# Arabidopsis thaliana MEE40 Pentatricopeptide repeat-containing protein At3g53700, chloroplastic

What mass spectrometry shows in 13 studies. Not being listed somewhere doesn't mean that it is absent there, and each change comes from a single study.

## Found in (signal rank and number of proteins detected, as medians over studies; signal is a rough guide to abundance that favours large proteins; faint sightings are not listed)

• whole plant  #4100 of 8500 (2 studies, 3800 to 4400)
• seedling  #3400 of 5500 (6 studies, 2200 to 4200)

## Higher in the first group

• clpc1 mutant vs wild type [seedlings of Arabidopsis thaliana Col-0]: 2.3-fold (n=3)
• gun1-101 clpc1 double mutant (20 days) vs wild type (11 days) [seedlings of Arabidopsis thaliana Col-0]: 1.8-fold (n=3)

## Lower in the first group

• Cvi-0 vs Col-0, imbibed seeds, monosomal fraction [seeds of Arabidopsis thaliana accession Cvi-0 vs seeds of Arabidopsis thaliana accession Col-0]: 5.6-fold (n=3)
• Cvi-0 vs Col-0, imbibed seeds, polysomal fraction [seeds of Arabidopsis thaliana accession Cvi-0 vs seeds of Arabidopsis thaliana accession Col-0]: 3.9-fold (n=3)
• heterozygous uS10c deletion vs wild type [3-day-old Arabidopsis thaliana seedlings]: 8.7-fold (n=3)
• 150 mM NaCl for 2 days vs untreated, in Col-0 [seedlings of Arabidopsis thaliana Col-0]: 2.6-fold (n=3)
• snap33-1 mutant vs wild type [12-day-old Arabidopsis thaliana seedlings]: 1.8-fold (n=3)
• nitrogen starvation vs control with nitrogen [Arabidopsis thaliana Col-0 plants]: 9.3-fold (n=4)
• carbon starvation vs control with carbon, in atg5 knockout [Arabidopsis thaliana plants]: 3.7-fold (n=4)
• carbon starvation vs control with carbon, in atg7 knockout [Arabidopsis thaliana plants]: quantified only in atg7 control (n=4)
• nitrogen starvation vs control with nitrogen, in atg7 knockout [Arabidopsis thaliana plants]: quantified only in atg7 control (n=4)

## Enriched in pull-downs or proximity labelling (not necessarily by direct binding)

• UV crosslinked vs non-crosslinked oligo(dT) capture [oligo(dT) RNA interactome capture pull-downs from leaves of mature Arabidopsis thaliana Col-0 plants]: 3.7-fold (n=4)